# Danio rerio erp27 Endoplasmic reticulum resident protein 27 isoform X1

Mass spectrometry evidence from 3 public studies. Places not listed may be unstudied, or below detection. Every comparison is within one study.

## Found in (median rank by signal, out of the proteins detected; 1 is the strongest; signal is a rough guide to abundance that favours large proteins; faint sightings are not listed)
* testis — rank 520 of 1100 (1 study)
* gastrointestinal tract — rank 740 of 1700 (1 study)
* liver — rank 1800 of 5200 (1 study)